Plasma small molecules in fasted young adult female Cre-negative mice from a liver-specific GHR knockout colony

These are control females from a colony in which the growth hormone receptor gene is deleted only in hepatocytes by Cre recombinase. The mice sampled here lack Cre, so they keep normal liver GHR. Loss of liver GHR sharply lowers circulating IGF-1, which is made mainly by the liver. Plasma was taken after a 4-hour fast and analysed by positive-mode reversed-phase LC-MS.

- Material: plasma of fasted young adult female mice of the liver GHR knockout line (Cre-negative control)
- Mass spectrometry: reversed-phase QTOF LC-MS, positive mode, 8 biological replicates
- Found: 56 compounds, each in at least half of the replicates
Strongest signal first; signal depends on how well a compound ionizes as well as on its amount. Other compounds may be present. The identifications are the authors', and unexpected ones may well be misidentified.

1. Isoleucine
2. Leucine
3. Tyrosine
4. Butyrylcarnitine (tentative)
5. CAR 3:0 (tentative)
6. MG 18:1
7. LPC 16:0
8. Glucose
9. Carnitine
10. Pyridoxal
11. Creatine
12. Pantothenic acid
13. Valine
14. 5-Aminopentanoic acid
15. Tryptophan
16. Cholesterol
17. Hexanoylcarnitine (tentative)
18. Glycocholic acid
19. Pipecolic acid
20. Thymidine
21. Proline
22. Isovalerylcarnitine (tentative)
23. Citric acid
24. CAR 12:0
25. Uric acid
26. Azelaic acid
27. 2-Hydroxyquinoline
28. N-Acetylserine
29. Deoxyuridine
30. Phenylalanine
31. 5-Hydroxytryptophan
32. N-Acetylphenylalanine
33. Elaidic acid
34. N-Acetyltryptophan
35. Glutathione disulfide
36. AMP
37. Urocanic acid
38. Suberic acid
39. Lysine
40. Prostaglandin E2
41. Sarcosine
42. Methyl indole-3-acetate
43. Epinephrine
44. LPE 18:0
45. Choline
46. 3-Hydroxybenzaldehyde
47. 1-Methylnicotinamide
48. 1-Methyladenosine
49. Deoxyguanosine
50. Guanine
51. DG 16:0_16:0
52. Uridine
53. 4-Pyridoxic acid
54. Progesterone
55. Ornithine
56. Norepinephrine

Branched-chain amino acids dominate the signal, with tyrosine and short-chain acylcarnitines next. Because each compound ionises differently, the order reflects detector response rather than true concentration. Glycocholic acid, a conjugated bile acid, is also detected.